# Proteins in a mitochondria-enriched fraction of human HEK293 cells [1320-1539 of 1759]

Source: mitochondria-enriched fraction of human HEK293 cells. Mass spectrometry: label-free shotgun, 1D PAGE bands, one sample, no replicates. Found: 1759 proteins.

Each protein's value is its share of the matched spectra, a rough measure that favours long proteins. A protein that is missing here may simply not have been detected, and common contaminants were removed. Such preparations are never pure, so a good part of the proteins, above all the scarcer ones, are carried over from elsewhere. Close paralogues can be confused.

| Rank | Gene | Protein name | Share (ppm) | Annotated in |
| --- | --- | --- | --- | --- |
| 1320 | XPO1 | Exportin-1 | 120 | cytoplasm and nucleus |
| 1321 | SPTLC2 | Serine palmitoyltransferase 2 | 120 | endoplasmic reticulum |
| 1322 | SEC22B | Vesicle-trafficking protein SEC22b | 120 | endoplasmic reticulum and Golgi |
| 1323 | EDC4 | Enhancer of mRNA-decapping protein 4 | 120 | cytoplasm and p-body |
| 1324 | BCL2L12 | Bcl-2-like protein 12 | 120 |  |
| 1325 | PRPF8 | Pre-mRNA-processing-splicing factor 8 | 120 | nucleus |
| 1326 | SDK2 | Protein sidekick-2 | 120 | cell membrane and synapse |
| 1327 | DDX39B | Spliceosome RNA helicase DDX39B | 120 | nucleus and cytoplasm |
| 1328 | PTPN11 | Tyrosine-protein phosphatase non-receptor type 11 | 120 | cytoplasm and nucleus |
| 1329 | NUCB2 | Nucleobindin-2 | 120 | Golgi and membrane |
| 1330 | GCLC | Glutamate--cysteine ligase catalytic subunit | 120 |  |
| 1331 | PTPRS | Receptor-type tyrosine-protein phosphatase S | 120 | cell membrane and cell projection |
| 1332 | RTCA | RNA 3'-terminal phosphate cyclase | 120 | nucleus and nucleoplasm |
| 1333 | SLC25A20 | Mitochondrial carnitine/acylcarnitine carrier protein | 120 | mitochondrion |
| 1334 | FUCA1 | Tissue alpha-L-fucosidase | 120 | lysosome |
| 1335 | POLR2C | DNA-directed RNA polymerase II subunit RPB3 | 120 | nucleus |
| 1336 | CTH | Cystathionine gamma-lyase | 120 | cytoplasm |
| 1337 | NDUFV3 | NADH dehydrogenase [ubiquinone] flavoprotein 3, mitochondrial | 120 | mitochondrion |
| 1338 | GLUL | Glutamine synthetase | 120 | cytoplasm and cytosol |
| 1339 | GSS | Glutathione synthetase | 120 |  |
| 1340 | TJP2 | Tight junction protein 2 | 98 | cell junction and adherens junction |
| 1341 | CHORDC1 | Cysteine and histidine-rich domain-containing protein 1 | 98 |  |
| 1342 | ACTR10 | Actin-related protein 10 | 98 | cytoplasm and cytoskeleton |
| 1343 | PAG1 | Phosphoprotein associated with glycosphingolipid-enriched microdomains 1 | 98 | cell membrane |
| 1344 | SCARB2 | Lysosome membrane protein 2 | 98 | lysosome |
| 1345 | EIF2B1 | Translation initiation factor eIF2B subunit alpha | 98 | cytoplasm and cytosol |
| 1346 | ENDOG | Endonuclease G, mitochondrial | 98 | mitochondrion |
| 1347 | TRIM25 | E3 ubiquitin/ISG15 ligase TRIM25 | 98 | cytoplasm and stress granule |
| 1348 | SQLE | Squalene monooxygenase | 98 | microsome membrane and endoplasmic reticulum |
| 1349 | MIA3 | Transport and Golgi organization protein 1 homolog | 98 | endoplasmic reticulum |
| 1350 | QNG1 | Queuosine 5'-phosphate N-glycosylase/hydrolase | 98 |  |
| 1351 | TWF2 | Twinfilin-2 | 98 | cytoplasm and cytoskeleton |
| 1352 | MEAK7 | MTOR-associated protein MEAK7 | 98 | membrane and cytoplasm |
| 1353 | COX18 | Cytochrome c oxidase assembly protein COX18, mitochondrial | 98 | mitochondrion |
| 1354 | FAR1 | Fatty acyl-CoA reductase 1 | 98 | peroxisome |
| 1355 | HSPH1 | Heat shock protein 105 kDa | 98 | cytoplasm |
| 1356 | RAB39B | Ras-related protein Rab-39B | 98 | cell membrane and cytoplasmic vesicle membrane |
| 1357 | PRRC1 | Protein PRRC1 | 98 | Golgi and cytoplasm |
| 1358 | MCEE | Methylmalonyl-CoA epimerase, mitochondrial | 98 | mitochondrion |
| 1359 | DNAJC7 | DnaJ homolog subfamily C member 7 | 98 | cytoplasm and nucleus |
| 1360 | NAP1L4 | Nucleosome assembly protein 1-like 4 | 98 | nucleus and cytoplasm |
| 1361 | SLC25A21 | Mitochondrial 2-oxodicarboxylate carrier | 98 | mitochondrion |
| 1362 | UBA5 | Ubiquitin-like modifier-activating enzyme 5 | 98 | cytoplasm and nucleus |
| 1363 | RAB18 | Ras-related protein Rab-18 | 98 | endoplasmic reticulum and Golgi |
| 1364 | VTA1 | Vacuolar protein sorting-associated protein VTA1 homolog | 98 | cytoplasm and endosome membrane |
| 1365 | TIGAR | Fructose-2,6-bisphosphatase TIGAR | 98 | cytoplasm and nucleus |
| 1366 | VPS45 | Vacuolar protein sorting-associated protein 45 | 98 | Golgi and endosome membrane |
| 1367 | DTD1 | D-aminoacyl-tRNA deacylase 1 | 98 | nucleus and cytoplasm |
| 1368 | COPS7B | COP9 signalosome complex subunit 7b | 98 | cytoplasm and nucleus |
| 1369 | GPR89A/GPR89B | Golgi pH regulator A | 98 | Golgi |
| 1370 | RAB22A | Ras-related protein Rab-22A | 98 | endosome membrane and cell membrane |
| 1371 | STK10 | Serine/threonine-protein kinase 10 | 98 | cell membrane |
| 1372 | DPYSL5 | Dihydropyrimidinase-related protein 5 | 98 | cytoplasm |
| 1373 | CD109 | CD109 antigen | 98 | cell membrane |
| 1374 | RNASET2 | Ribonuclease T2 | 98 | secreted and lysosome |
| 1375 | PLXNB2 | Plexin-B2 | 98 | cell membrane |
| 1376 | PDPR | Pyruvate dehydrogenase phosphatase regulatory subunit, mitochondrial | 98 | mitochondrion |
| 1377 | ZYX | Zyxin | 98 | cytoplasm and cytoskeleton |
| 1378 | MTAP | S-methyl-5'-thioadenosine phosphorylase | 98 | cytoplasm and nucleus |
| 1379 | SRM | Spermidine synthase | 98 |  |
| 1380 | MRPS6 | Small ribosomal subunit protein bS6m | 98 | mitochondrion |
| 1381 | DAG1 | Dystroglycan 1 | 98 | secreted and extracellular space |
| 1382 | SPA17 | Sperm surface protein Sp17 | 98 | membrane |
| 1383 | LYPLAL1 | Lysophospholipase-like protein 1 | 98 | cytoplasm and cytosol |
| 1384 | HSCB | Iron-sulfur cluster co-chaperone protein HscB | 98 | cytoplasm and mitochondrion |
| 1385 | ARL10 | ADP-ribosylation factor-like protein 10 | 98 |  |
| 1386 | LRRC57 | Leucine-rich repeat-containing protein 57 | 98 | membrane |
| 1387 | FAM162A | Protein FAM162A | 98 | mitochondrion |
| 1388 | CCDC47 | PAT complex subunit CCDC47 | 98 | endoplasmic reticulum and rough endoplasmic reticulum membrane |
| 1389 | MRPL53 | Large ribosomal subunit protein mL53 | 98 | mitochondrion |
| 1390 | OTUB1 | Ubiquitin thioesterase OTUB1 | 98 | cytoplasm |
| 1391 | DNAJC30 | DnaJ homolog subfamily C member 30, mitochondrial | 98 | mitochondrion |
| 1392 | PFDN5 | Prefoldin subunit 5 | 98 | nucleus and cytoplasm |
| 1393 | UBE2O | (E3-independent) E2 ubiquitin-conjugating enzyme | 98 | cytoplasm and nucleus |
| 1394 | CCDC134 | Coiled-coil domain-containing protein 134 | 98 | endoplasmic reticulum and secreted |
| 1395 | RAN | GTP-binding nuclear protein Ran | 98 | nucleus and cytoplasm |
| 1396 | DNAJB11 | DnaJ homolog subfamily B member 11 | 98 | endoplasmic reticulum |
| 1397 | NOB1 | RNA-binding protein NOB1 | 98 | nucleus |
| 1398 | PRKACB | cAMP-dependent protein kinase catalytic subunit beta | 98 | cytoplasm and cell membrane |
| 1399 | NUDC | Nuclear migration protein nudC | 98 | cytoplasm and cytoskeleton |
| 1400 | SORD | Sorbitol dehydrogenase | 98 | mitochondrion and cell projection |
| 1401 | ACTR1B | Beta-centractin | 98 | cytoplasm and cytoskeleton |
| 1402 | EIF3E | Eukaryotic translation initiation factor 3 subunit E | 98 | cytoplasm and nucleus |
| 1403 | LGALS3BP | Galectin-3-binding protein | 98 | secreted and extracellular space |
| 1404 | GOLGB1 | Golgin subfamily B member 1 | 98 | Golgi |
| 1405 | DNAJC3 | DnaJ homolog subfamily C member 3 | 98 | endoplasmic reticulum |
| 1406 | PRKCD | Protein kinase C delta type | 98 | cytoplasm and perinuclear region |
| 1407 | RELA | Transcription factor p65 | 98 | nucleus and cytoplasm |
| 1408 | MAP2K1 | Dual specificity mitogen-activated protein kinase kinase 1 | 98 | cytoplasm and cytoskeleton |
| 1409 | PPP2R2A | Serine/threonine-protein phosphatase 2A 55 kDa regulatory subunit B alpha isoform | 98 |  |
| 1410 | METAP2 | Methionine aminopeptidase 2 | 98 | cytoplasm |
| 1411 | MTOR | Serine/threonine-protein kinase mTOR | 98 | lysosome and endoplasmic reticulum |
| 1412 | TUBG1 | Tubulin gamma-1 chain | 98 | cytoplasm and cytoskeleton |
| 1413 | RO60 | RNA-binding protein RO60 | 98 | cytoplasm |
| 1414 | OXSR1 | Serine/threonine-protein kinase OSR1 | 98 | cytoplasm |
| 1415 | FKBP9 | Peptidyl-prolyl cis-trans isomerase FKBP9 | 98 | endoplasmic reticulum |
| 1416 | MYCBP2 | E3 ubiquitin-protein ligase MYCBP2 | 98 | nucleus and cell projection |
| 1417 | DNAJC13 | DnaJ homolog subfamily C member 13 | 98 | early endosome and early endosome membrane |
| 1418 | PRMT3 | Protein arginine N-methyltransferase 3 | 98 | cytoplasm and cytosol |
| 1419 | SLC27A2 | Long-chain fatty acid transport protein 2 | 98 | endoplasmic reticulum and peroxisome |
| 1420 | CASK | Peripheral plasma membrane protein CASK | 98 | nucleus and cytoplasm |
| 1421 | ADAM10 | Disintegrin and metalloproteinase domain-containing protein 10 | 98 | cell membrane and Golgi |
| 1422 | AP1B1 | AP-1 complex subunit beta-1 | 98 | Golgi and cytoplasmic vesicle |
| 1423 | SHMT1 | Serine hydroxymethyltransferase, cytosolic | 98 | cytoplasm |
| 1424 | HNRNPR | Heterogeneous nuclear ribonucleoprotein R | 98 | nucleus and microsome |
| 1425 | CNOT1 | CCR4-NOT transcription complex subunit 1 | 98 | cytoplasm and p-body |
| 1426 | TPD52L2 | Tumor protein D54 | 98 |  |
| 1427 | EPN2 | Epsin-2 | 98 | cytoplasm and cytoplasmic vesicle |
| 1428 | AGL | Glycogen debranching enzyme | 98 | cytoplasm |
| 1429 | TMPO | Lamina-associated polypeptide 2, isoforms beta/gamma | 98 | nucleus and cytoplasm |
| 1430 | DSTN | Destrin | 98 |  |
| 1431 | DRG2 | Developmentally-regulated GTP-binding protein 2 | 98 | nucleus and cytoplasm |
| 1432 | RBM3 | RNA-binding protein 3 | 98 | nucleus and cytoplasm |
| 1433 | DGUOK | Deoxyguanosine kinase, mitochondrial | 98 | mitochondrion |
| 1434 | PDCD4 | Programmed cell death protein 4 | 98 | nucleus and cytoplasm |
| 1435 | NT5DC1 | 5'-nucleotidase domain-containing protein 1 | 98 |  |
| 1436 | CPVL | Probable serine carboxypeptidase CPVL | 98 |  |
| 1437 | SLC12A7 | Solute carrier family 12 member 7 | 98 | cell membrane |
| 1438 | CD2AP | CD2-associated protein | 98 | cytoplasm and cytoskeleton |
| 1439 | YTHDF2 | YTH domain-containing family protein 2 | 98 | cytoplasm and cytosol |
| 1440 | PSMD1 | 26S proteasome non-ATPase regulatory subunit 1 | 98 |  |
| 1441 | DNM1L | Dynamin-1-like protein | 98 | cytoplasm and cytosol |
| 1442 | ESYT2 | Extended synaptotagmin-2 | 98 | cell membrane and endoplasmic reticulum |
| 1443 | SHOC2 | Leucine-rich repeat protein SHOC-2 | 98 | cytoplasm and nucleus |
| 1444 | MINPP1 | Multiple inositol polyphosphate phosphatase 1 | 98 | endoplasmic reticulum and secreted |
| 1445 | STK39 | STE20/SPS1-related proline-alanine-rich protein kinase | 98 | cytoplasm and nucleus |
| 1446 | DPP3 | Dipeptidyl peptidase 3 | 98 | cytoplasm and cytosol |
| 1447 | LRRC4B | Leucine-rich repeat-containing protein 4B | 98 | membrane and presynaptic cell membrane |
| 1448 | SUGCT | Succinyl-CoA:glutarate CoA-transferase | 98 | mitochondrion |
| 1449 | GHITM | Growth hormone-inducible transmembrane protein | 98 | mitochondrion |
| 1450 | SDHC | Succinate dehydrogenase cytochrome b560 subunit, mitochondrial | 98 | mitochondrion |
| 1451 | VPS13D | Intermembrane lipid transfer protein VPS13D | 98 |  |
| 1452 | AP2M1 | AP-2 complex subunit mu | 98 | cell membrane and membrane |
| 1453 | TOP1MT | DNA topoisomerase I, mitochondrial | 98 | mitochondrion |
| 1454 | PTCD2 | Pentatricopeptide repeat-containing protein 2, mitochondrial | 98 | mitochondrion |
| 1455 | SCFD2 | Sec1 family domain-containing protein 2 | 98 |  |
| 1456 | TBC1D15 | TBC1 domain family member 15 | 98 | cytoplasm |
| 1457 | SPC24 | Kinetochore protein Spc24 | 98 | nucleus and chromosome |
| 1458 | UNC5B | Netrin receptor UNC5B | 98 | cell membrane and membrane raft |
| 1459 | GLB1L2 | Beta-galactosidase-1-like protein 2 | 98 | secreted |
| 1460 | GALNT7 | N-acetylgalactosaminyltransferase 7 | 98 | Golgi |
| 1461 | EEPD1 | Endonuclease/exonuclease/phosphatase family domain-containing protein 1 | 98 |  |
| 1462 | TMEM214 | Transmembrane protein 214 | 98 | endoplasmic reticulum |
| 1463 | CDKAL1 | Threonylcarbamoyladenosine tRNA methylthiotransferase | 98 | endoplasmic reticulum |
| 1464 | ANGEL2 | Protein angel homolog 2 | 98 |  |
| 1465 | PURA | Transcriptional activator protein Pur-alpha | 98 | nucleus |
| 1466 | PSMC6 | 26S proteasome regulatory subunit 10B | 98 | cytoplasm and nucleus |
| 1467 | HNRNPD | Heterogeneous nuclear ribonucleoprotein D0 | 98 | nucleus and cytoplasm |
| 1468 | TTI1 | TELO2-interacting protein 1 homolog | 98 | cytoplasm |
| 1469 | ARPC3 | Actin-related protein 2/3 complex subunit 3 | 98 | cytoplasm and cytoskeleton |
| 1470 | SKIC2 | Superkiller complex protein 2 | 98 | nucleus and cytoplasm |
| 1471 | LRATD2 | Protein LRATD2 | 98 |  |
| 1472 | CADM4 | Cell adhesion molecule 4 | 98 | membrane |
| 1473 | CNNM3 | Metal transporter CNNM3 | 98 | cell membrane |
| 1474 | DYNC2H1 | Cytoplasmic dynein 2 heavy chain 1 | 98 | cytoplasm and cytoskeleton |
| 1475 | LARP1 | La-related protein 1 | 98 | cytoplasm and cytoplasmic granule |
| 1476 | RETSAT | All-trans-retinol 13,14-reductase | 98 | endoplasmic reticulum |
| 1477 | WASHC4 | WASH complex subunit 4 | 98 | early endosome |
| 1478 | ACTR2 | Actin-related protein 2 | 98 | cytoplasm and cytoskeleton |
| 1479 | RRM2 | Ribonucleoside-diphosphate reductase subunit M2 | 98 | cytoplasm and nucleus |
| 1480 | USP19 | Ubiquitin carboxyl-terminal hydrolase 19 | 98 | endoplasmic reticulum |
| 1481 | CTNND1 | Catenin delta-1 | 98 | cell junction and adherens junction |
| 1482 | SEPTIN11 | Septin-11 | 98 | cytoplasm and cytoskeleton |
| 1483 | GAA | Lysosomal alpha-glucosidase | 98 | lysosome |
| 1484 | GDI1 | Rab GDP dissociation inhibitor alpha | 98 | cytoplasm and Golgi |
| 1485 | SRC | Proto-oncogene tyrosine-protein kinase Src | 98 | cell membrane and mitochondrion |
| 1486 | PSMD14 | 26S proteasome non-ATPase regulatory subunit 14 | 98 |  |
| 1487 | FIBP | Acidic fibroblast growth factor intracellular-binding protein | 98 | nucleus and endomembrane system |
| 1488 | ROCK2 | Rho-associated protein kinase 2 | 98 | cytoplasm and cell membrane |
| 1489 | SNRNP200 | U5 small nuclear ribonucleoprotein 200 kDa helicase | 98 | nucleus |
| 1490 | PGLS | 6-phosphogluconolactonase | 98 | cytoplasm |
| 1491 | AK1 | Adenylate kinase isoenzyme 1 | 98 | cytoplasm |
| 1492 | CDK1 | Cyclin-dependent kinase 1 | 98 | nucleus and cytoplasm |
| 1493 | ITGA2 | Integrin alpha-2 | 98 | membrane |
| 1494 | GSTM2 | Glutathione S-transferase Mu 2 | 98 | cytoplasm |
| 1495 | ECE1 | Endothelin-converting enzyme 1 | 98 | cell membrane |
| 1496 | COPA | Coatomer subunit alpha | 98 | cytoplasm and Golgi |
| 1497 | HMBS | Porphobilinogen deaminase | 98 | cytoplasm and cytosol |
| 1498 | CDIPT | CDP-diacylglycerol--inositol 3-phosphatidyltransferase | 98 | endoplasmic reticulum and cell membrane |
| 1499 | CSNK2A2 | Casein kinase II subunit alpha' | 98 | nucleus and cytoplasm |
| 1500 | TM9SF3 | Transmembrane 9 superfamily member 3 | 98 | membrane |
| 1501 | UAP1 | UDP-N-acetylhexosamine pyrophosphorylase | 98 | cytoplasm and cytosol |
| 1502 | OCLN | Occludin | 98 | cell membrane and cell junction |
| 1503 | GLT8D1 | Glycosyltransferase 8 domain-containing protein 1 | 98 | membrane |
| 1504 | PTRH1 | Peptidyl-tRNA hydrolase | 98 |  |
| 1505 | SLC25A29 | Mitochondrial basic amino acids transporter | 98 | mitochondrion |
| 1506 | EHBP1 | EH domain-binding protein 1 | 98 | cytoplasm and membrane |
| 1507 | RSPRY1 | RING finger and SPRY domain-containing protein 1 | 98 | secreted |
| 1508 | ADPRS | ADP-ribosylhydrolase ARH3 | 98 | nucleus and cytoplasm |
| 1509 | DUS2 | tRNA-dihydrouridine(20) synthase [NAD(P)+]-like | 98 | cytoplasm and endoplasmic reticulum |
| 1510 | STX18 | Syntaxin-18 | 98 | endoplasmic reticulum and Golgi |
| 1511 | PRPF19 | Pre-mRNA-processing factor 19 | 98 | nucleus and nucleoplasm |
| 1512 | SBDS | Ribosome maturation protein SBDS | 98 | cytoplasm and nucleus |
| 1513 | SFPQ | Splicing factor, proline- and glutamine-rich | 98 | nucleus and cytoplasm |
| 1514 | BAIAP2 | BAR/IMD domain-containing adapter protein 2 | 98 | cytoplasm and membrane |
| 1515 | TMX2 | Thioredoxin-related transmembrane protein 2 | 98 | endoplasmic reticulum and mitochondrion |
| 1516 | PDCD10 | Programmed cell death protein 10 | 98 | cytoplasm and Golgi |
| 1517 | C2orf69 | Mitochondrial protein C2orf69 | 98 | mitochondrion |
| 1518 | MMAA | Methylmalonic aciduria type A protein, mitochondrial | 98 | mitochondrion and cytoplasm |
| 1519 | LARP4 | La-related protein 4 | 98 | cytoplasm and stress granule |
| 1520 | FDX2 | Ferredoxin-2, mitochondrial | 98 | mitochondrion |
| 1521 | COX20 | Cytochrome c oxidase assembly protein COX20, mitochondrial | 98 | mitochondrion |
| 1522 | BDH1 | D-beta-hydroxybutyrate dehydrogenase, mitochondrial | 98 | mitochondrion |
| 1523 | CXADR | Coxsackievirus and adenovirus receptor | 98 | cell membrane and basolateral cell membrane |
| 1524 | MTARC2 | Mitochondrial amidoxime reducing component 2 | 98 | mitochondrion and peroxisome |
| 1525 | VCP | Transitional endoplasmic reticulum ATPase | 98 | cytoplasm and cytosol |
| 1526 | PTDSS1 | Phosphatidylserine synthase 1 | 98 | endoplasmic reticulum |
| 1527 | U2AF2 | Splicing factor U2AF 65 kDa subunit | 98 | nucleus |
| 1528 | ITGAV | Integrin alpha-V | 74 | cell membrane and cell junction |
| 1529 | FAH | Fumarylacetoacetase | 74 |  |
| 1530 | SLC25A16 | Solute carrier family 25 member 16 | 74 | mitochondrion |
| 1531 | RAB36 | Ras-related protein Rab-36 | 74 | Golgi |
| 1532 | MOCS2 | Molybdopterin synthase catalytic subunit | 74 | cytoplasm and cytosol |
| 1533 | DNAJC8 | DnaJ homolog subfamily C member 8 | 74 | nucleus |
| 1534 | APC | Adenomatous polyposis coli protein | 74 | cell junction and adherens junction |
| 1535 | RPL7 | Large ribosomal subunit protein uL30 | 74 | cytoplasm |
| 1536 | PACC1 | Proton-activated chloride channel | 74 | cell membrane |
| 1537 | ACADL | Long-chain specific acyl-CoA dehydrogenase, mitochondrial | 74 | mitochondrion |
| 1538 | GALNS | N-acetylgalactosamine-6-sulfatase | 74 | lysosome |
| 1539 | POLR1C | DNA-directed RNA polymerases I and III subunit RPAC1 | 74 | nucleus and nucleolus |